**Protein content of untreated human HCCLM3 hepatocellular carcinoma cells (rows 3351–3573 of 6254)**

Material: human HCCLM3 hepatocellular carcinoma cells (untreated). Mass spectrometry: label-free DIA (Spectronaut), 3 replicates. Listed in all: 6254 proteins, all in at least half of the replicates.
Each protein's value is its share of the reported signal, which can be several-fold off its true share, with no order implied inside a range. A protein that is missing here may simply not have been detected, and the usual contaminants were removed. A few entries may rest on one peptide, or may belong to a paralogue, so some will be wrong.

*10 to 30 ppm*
- ABHD14B (Putative protein-lysine deacylase ABHD14B) [Q96IU4]
- ABI1 (Abl interactor 1) [Q8IZP0]
- ABRAXAS2 (BRISC complex subunit Abraxas 2) [Q15018]
- ACOT8 (Acyl-coenzyme A thioesterase 8) [O14734]
- ACY1 (Aminoacylase-1) [Q03154]
- ADPRS (ADP-ribosylhydrolase ARH3) [Q9NX46]
- AGPAT5 (1-acyl-sn-glycerol-3-phosphate acyltransferase epsilon) [Q9NUQ2]
- AHCTF1 (Protein ELYS) [Q8WYP5]
- AHNAK2 (Protein AHNAK2) [Q8IVF2]
- AK3 (GTP:AMP phosphotransferase AK3, mitochondrial) [Q9UIJ7]
- AK6 (Adenylate kinase isoenzyme 6) [Q9Y3D8]
- AKT2 (RAC-beta serine/threonine-protein kinase) [P31751]
- ALDH5A1 (Succinate-semialdehyde dehydrogenase, mitochondrial) [P51649]
- ALG10 (Dol-P-Glc:Glc(2)Man(9)GlcNAc(2)-PP-Dol alpha-1,2-glucosyltransferase) [Q5BKT4]
- ANK2 (Ankyrin-2) [Q01484]
- APOBEC3B (DNA dC->dU-editing enzyme APOBEC-3B) [Q9UH17]
- ARFIP2 (Arfaptin-2) [P53365]
- ARID1A (AT-rich interactive domain-containing protein 1A) [O14497]
- ARIH1 (E3 ubiquitin-protein ligase ARIH1) [Q9Y4X5]
- ARMC1 (Armadillo repeat-containing protein 1) [Q9NVT9]
- ARV1 (Protein ARV1) [Q9H2C2]
- ATG9A (Autophagy-related protein 9A) [Q7Z3C6]
- ATOX1 (Copper transport protein ATOX1) [O00244]
- ATP1A1-AS1 (Putative uncharacterized protein ATP1A1-AS1) [Q5TC04]
- ATRX (Transcriptional regulator ATRX) [P46100]
- B2M (Beta-2-microglobulin) [P61769]
- BABAM2 (BRISC and BRCA1-A complex member 2) [Q9NXR7]
- BACC1 (BPTF-associated chromatin complex component 1) [Q8IXM2]
- BCKDHB (2-oxoisovalerate dehydrogenase subunit beta, mitochondrial) [P21953]
- CA9 (Carbonic anhydrase 9) [Q16790]
- CCNDBP1 (Cyclin-D1-binding protein 1) [O95273]
- CCNL2 (Cyclin-L2) [Q96S94]
- CD2BP2 (CD2 antigen cytoplasmic tail-binding protein 2) [O95400]
- CD99 (CD99 antigen) [P14209]
- CDC42BPA (Serine/threonine-protein kinase MRCK alpha) [Q5VT25]
- CERT1 (Ceramide transfer protein) [Q9Y5P4]
- CHD8 (Chromodomain-helicase-DNA-binding protein 8) [Q9HCK8]
- CLIP2 (CAP-Gly domain-containing linker protein 2) [Q9UDT6]
- CLMN (Calmin) [Q96JQ2]
- CLPP (ATP-dependent Clp protease proteolytic subunit, mitochondrial) [Q16740]
- CMTM8 (CKLF-like MARVEL transmembrane domain-containing protein 8) [Q8IZV2]
- CNOT3 (CCR4-NOT transcription complex subunit 3) [O75175]
- COBLL1 (Cordon-bleu protein-like 1) [Q53SF7]
- CTPS2 (CTP synthase 2) [Q9NRF8]
- CTSH (Pro-cathepsin H) [P09668]
- CYP24A1 (1,25-dihydroxyvitamin D(3) 24-hydroxylase, mitochondrial) [Q07973]
- CYP3A5 (Cytochrome P450 3A5) [P20815]
- DCAF4L2 (DDB1- and CUL4-associated factor 4-like protein 2) [Q8NA75]
- DCTN3 (Dynactin subunit 3) [O75935]
- DDX54 (ATP-dependent RNA helicase DDX54) [Q8TDD1]
- DGAT1 (Diacylglycerol O-acyltransferase 1) [O75907]
- DGUOK (Deoxyguanosine kinase, mitochondrial) [Q16854]
- DNAJB12 (DnaJ homolog subfamily B member 12) [Q9NXW2]
- DNAJC2 (DnaJ homolog subfamily C member 2) [Q99543]
- DNAJC5 (DnaJ homolog subfamily C member 5) [Q9H3Z4]
- DOCK7 (Dedicator of cytokinesis protein 7) [Q96N67]
- DPP7 (Dipeptidyl peptidase 2) [Q9UHL4]
- EDC4 (Enhancer of mRNA-decapping protein 4) [Q6P2E9]
- ELP5 (Elongator complex protein 5) [Q8TE02]
- EML2 (Echinoderm microtubule-associated protein-like 2) [O95834]
- EML3 (Echinoderm microtubule-associated protein-like 3) [Q32P44]
- EPB41 (Protein 4.1) [P11171]
- EPG5 (Ectopic P granules protein 5 homolog) [Q9HCE0]
- ERAP1 (Endoplasmic reticulum aminopeptidase 1) [Q9NZ08]
- ESF1 (ESF1 homolog) [Q9H501]
- EXOC6 (Exocyst complex component 6) [Q8TAG9]
- EXOC8 (Exocyst complex component 8) [Q8IYI6]
- FAM107B (Protein FAM107B) [Q9H098]
- FBXO22 (F-box only protein 22) [Q8NEZ5]
- FERMT2 (Fermitin family homolog 2) [Q96AC1]
- FN3KRP (Ketosamine-3-kinase) [Q9HA64]
- FUCA2 (Plasma alpha-L-fucosidase) [Q9BTY2]
- GFER (FAD-linked sulfhydryl oxidase ALR) [P55789]
- GLRX (Glutaredoxin-1) [P35754]
- GMPPA (Mannose-1-phosphate guanylyltransferase regulatory subunit alpha) [Q96IJ6]
- GMPR2 (GMP reductase 2) [Q9P2T1]
- GNAI1 (Guanine nucleotide-binding protein G(i) subunit alpha-1) [P63096]
- GNL1 (Guanine nucleotide-binding protein-like 1) [P36915]
- GNL2 (Nucleolar GTP-binding protein 2) [Q13823]
- HABP4 (Intracellular hyaluronan-binding protein 4) [Q5JVS0]
- HDHD2 (Haloacid dehalogenase-like hydrolase domain-containing protein 2) [Q9H0R4]
- HECTD1 (E3 ubiquitin-protein ligase HECTD1) [Q9ULT8]
- HEMK2 (Methyltransferase HEMK2) [Q9Y5N5]
- HGS (Hepatocyte growth factor-regulated tyrosine kinase substrate) [O14964]
- HSPB8 (Heat shock protein beta-8) [Q9UJY1]
- INTS13 (Integrator complex subunit 13) [Q9NVM9]
- IQGAP3 (Ras GTPase-activating-like protein IQGAP3) [Q86VI3]
- IRAK1 (Interleukin-1 receptor-associated kinase 1) [P51617]
- ISOC1 (Isochorismatase domain-containing protein 1) [Q96CN7]
- KNTC1 (Kinetochore-associated protein 1) [P50748]
- L3HYPDH (Trans-3-hydroxy-L-proline dehydratase) [Q96EM0]
- LAMC1 (Laminin subunit gamma-1) [P11047]
- LEMD3 (Inner nuclear membrane protein Man1) [Q9Y2U8]
- LGALS9 (Galectin-9) [O00182]
- LIG1 (DNA ligase 1) [P18858]
- LLGL2 (LLGL scribble cell polarity complex component 2) [Q6P1M3]
- LNPK (Endoplasmic reticulum junction formation protein lunapark) [Q9C0E8]
- LPCAT2 (Lysophosphatidylcholine acyltransferase 2) [Q7L5N7]
- LZTFL1 (Leucine zipper transcription factor-like protein 1) [Q9NQ48]
- MAFK (Transcription factor MafK) [O60675]
- MAK16 (Protein MAK16 homolog) [Q9BXY0]
- MAN1A1 (Mannosyl-oligosaccharide 1,2-alpha-mannosidase IA) [P33908]
- MAP2 (Microtubule-associated protein 2) [P11137]
- MAP2K4 (Dual specificity mitogen-activated protein kinase kinase 4) [P45985]
- MAP2K6 (Dual specificity mitogen-activated protein kinase kinase 6) [P52564]
- MAP3K7 (Mitogen-activated protein kinase kinase kinase 7) [O43318]
- MAPK14 (Mitogen-activated protein kinase 14) [Q16539]
- MARS2 (Methionine--tRNA ligase, mitochondrial) [Q96GW9]
- MECR (Enoyl-[acyl-carrier-protein] reductase, mitochondrial) [Q9BV79]
- MED20 (Mediator of RNA polymerase II transcription subunit 20) [Q9H944]
- MEMO1 (Protein MEMO1) [Q9Y316]
- MFSD5 (Molybdate-anion transporter) [Q6N075]
- MICU1 (Calcium uptake protein 1, mitochondrial) [Q9BPX6]
- MMP24OS (Protein MMP24OS) [A0A0U1RRL7]
- MRM3 (rRNA methyltransferase 3, mitochondrial) [Q9HC36]
- MRPL16 (Large ribosomal subunit protein uL16m) [Q9NX20]
- MRPL17 (Large ribosomal subunit protein bL17m) [Q9NRX2]
- MRPL35 (Large ribosomal subunit protein bL35m) [Q9NZE8]
- MRPS35 (Small ribosomal subunit protein mS35) [P82673]
- MRRF (Ribosome-recycling factor, mitochondrial) [Q96E11]
- MVB12A (Multivesicular body subunit 12A) [Q96EY5]
- MYO1E (Unconventional myosin-Ie) [Q12965]
- NEK9 (Serine/threonine-protein kinase Nek9) [Q8TD19]
- NELFA (Negative elongation factor A) [Q9H3P2]
- NFKB2 (Nuclear factor NF-kappa-B p100 subunit) [Q00653]
- NGLY1 (Peptide-N(4)-(N-acetyl-beta-glucosaminyl)asparagine amidase) [Q96IV0]
- NOL4L (Nucleolar protein 4-like) [Q96MY1]
- NOP14 (Nucleolar protein 14) [P78316]
- NUBP1 (Cytosolic Fe-S cluster assembly factor NUBP1) [P53384]
- NUCKS1 (Nuclear ubiquitous casein and cyclin-dependent kinase substrate 1) [Q9H1E3]
- PACSIN3 (Protein kinase C and casein kinase substrate in neurons protein 3) [Q9UKS6]
- PDCD4 (Programmed cell death protein 4) [Q53EL6]
- PDLIM5 (PDZ and LIM domain protein 5) [Q96HC4]
- PDLIM7 (PDZ and LIM domain protein 7) [Q9NR12]
- PFDN6 (Prefoldin subunit 6) [O15212]
- PLAA (Phospholipase A-2-activating protein) [Q9Y263]
- PNN (Pinin) [Q9H307]
- PNPLA8 (Calcium-independent phospholipase A2-gamma) [Q9NP80]
- POP5 (Ribonuclease P/MRP protein subunit POP5) [Q969H6]
- PPIP5K1 (Inositol hexakisphosphate and diphosphoinositol-pentakisphosphate kinase 1) [Q6PFW1]
- PPP1R10 (Serine/threonine-protein phosphatase 1 regulatory subunit 10) [Q96QC0]
- PPP1R12A (Protein phosphatase 1 regulatory subunit 12A) [O14974]
- PPP3R1 (Calcineurin subunit B type 1) [P63098]
- PPP4R2 (Serine/threonine-protein phosphatase 4 regulatory subunit 2) [Q9NY27]
- PPP6R1 (Serine/threonine-protein phosphatase 6 regulatory subunit 1) [Q9UPN7]
- PRDM10 (PR domain zinc finger protein 10) [Q9NQV6]
- PTCD3 (Small ribosomal subunit protein mS39) [Q96EY7]
- PTGR2 (Prostaglandin reductase 2) [Q8N8N7]
- RAB11FIP1 (Rab11 family-interacting protein 1) [Q6WKZ4]
- RAB22A (Ras-related protein Rab-22A) [Q9UL26]
- RAB33B (Ras-related protein Rab-33B) [Q9H082]
- RABGGTB (Geranylgeranyl transferase type-2 subunit beta) [P53611]
- RBM12 (RNA-binding protein 12) [Q9NTZ6]
- RBM12B (RNA-binding protein 12B) [Q8IXT5]
- RCC1L (RCC1-like G exchanging factor-like protein) [Q96I51]
- RIN2 (Ras and Rab interactor 2) [Q8WYP3]
- RNF126 (E3 ubiquitin-protein ligase RNF126) [Q9BV68]
- RPS6KB1 (Ribosomal protein S6 kinase beta-1) [P23443]
- RRM2 (Ribonucleoside-diphosphate reductase subunit M2) [P31350]
- RRP1B (Ribosomal RNA processing protein 1 homolog B) [Q14684]
- RUFY2 (RUN and FYVE domain-containing protein 2) [Q8WXA3]
- SCAF8 (SR-related and CTD-associated factor 8) [Q9UPN6]
- SCO1 (Protein SCO1 homolog, mitochondrial) [O75880]
- SDF4 (45 kDa calcium-binding protein) [Q9BRK5]
- SEC63 (Translocation protein SEC63 homolog) [Q9UGP8]
- SETD7 (Histone-lysine N-methyltransferase SETD7) [Q8WTS6]
- SFT2D3 (Vesicle transport protein SFT2C) [Q587I9]
- SGPL1 (Sphingosine-1-phosphate lyase 1) [O95470]
- SIPA1L3 (Signal-induced proliferation-associated 1-like protein 3) [O60292]
- SIRT5 (NAD-dependent protein deacylase sirtuin-5, mitochondrial) [Q9NXA8]
- SKIC2 (Superkiller complex protein 2) [Q15477]
- SKIC3 (Superkiller complex protein 3) [Q6PGP7]
- SLC12A4 (Solute carrier family 12 member 4) [Q9UP95]
- SLC43A2 (Large neutral amino acids transporter small subunit 4) [Q8N370]
- SNX1 (Sorting nexin-1) [Q13596]
- SOAT1 (Sterol O-acyltransferase 1) [P35610]
- SOX13 (Transcription factor SOX-13) [Q9UN79]
- SRPRA (Signal recognition particle receptor subunit alpha) [P08240]
- ST3GAL1 (CMP-N-acetylneuraminate-beta-galactosamide-alpha-2,3-sialyltransferase 1) [Q11201]
- STK4 (Serine/threonine-protein kinase 4) [Q13043]
- STRIP1 (Striatin-interacting protein 1) [Q5VSL9]
- STRN4 (Striatin-4) [Q9NRL3]
- STX16 (Syntaxin-16) [O14662]
- STX3 (Syntaxin-3) [Q13277]
- SUMO1P1/SUMO1 (Small ubiquitin-related modifier 5) [G2XKQ0]
- SYTL2 (Synaptotagmin-like protein 2) [Q9HCH5]
- TBC1D5 (TBC1 domain family member 5) [Q92609]
- THUMPD1 (THUMP domain-containing protein 1) [Q9NXG2]
- TK2 (Thymidine kinase 2, mitochondrial) [O00142]
- TLE3 (Transducin-like enhancer protein 3) [Q04726]
- TMEM120A (Transmembrane protein 120A) [Q9BXJ8]
- TMEM201 (Transmembrane protein 201) [Q5SNT2]
- TMEM209 (Transmembrane protein 209) [Q96SK2]
- TMEM68 (DGAT1/2-independent enzyme synthesizing storage lipids) [Q96MH6]
- TMLHE (Trimethyllysine dioxygenase, mitochondrial) [Q9NVH6]
- TNFRSF10B (Tumor necrosis factor receptor superfamily member 10B) [O14763]
- TOM1L1 (TOM1-like protein 1) [O75674]
- TP53RK (EKC/KEOPS complex subunit TP53RK) [Q96S44]
- TPP2 (Tripeptidyl-peptidase 2) [P29144]
- TRRAP (Transformation/transcription domain-associated protein) [Q9Y4A5]
- TRUB1 (Pseudouridylate synthase TRUB1) [Q8WWH5]
- TSPAN3 (Tetraspanin-3) [O60637]
- TSR2 (Pre-rRNA-processing protein TSR2 homolog) [Q969E8]
- TTC38 (Tetratricopeptide repeat protein 38) [Q5R3I4]
- UAP1L1 (UDP-N-acetylhexosamine pyrophosphorylase-like protein 1) [Q3KQV9]
- UBASH3B (Ubiquitin-associated and SH3 domain-containing protein B) [Q8TF42]
- UBE2C (Ubiquitin-conjugating enzyme E2 C) [O00762]
- UNC93B1 (Protein unc-93 homolog B1) [Q9H1C4]
- UNG (Uracil-DNA glycosylase) [P13051]
- UPP1 (Uridine phosphorylase 1) [Q16831]
- URB2 (Unhealthy ribosome biogenesis protein 2 homolog) [Q14146]
- USP27X (Ubiquitin carboxyl-terminal hydrolase 27) [A6NNY8]
- USP28 (Ubiquitin carboxyl-terminal hydrolase 28) [Q96RU2]
- UTP25 (U3 small nucleolar RNA-associated protein 25 homolog) [Q68CQ4]
- UTRN (Utrophin) [P46939]
- VMA12 (Vacuolar ATPase assembly protein VMA12) [Q8N511]
- VPS33A (Vacuolar protein sorting-associated protein 33A) [Q96AX1]
- VPS35L (VPS35 endosomal protein-sorting factor-like) [Q7Z3J2]
- WASF2 (Actin-binding protein WASF2) [Q9Y6W5]
- WDR13 (WD repeat-containing protein 13) [Q9H1Z4]
- YIPF2 (Protein YIPF2) [Q9BWQ6]
- ZC3H14 (Zinc finger CCCH domain-containing protein 14) [Q6PJT7]
- ZC3H4 (Zinc finger CCCH domain-containing protein 4) [Q9UPT8]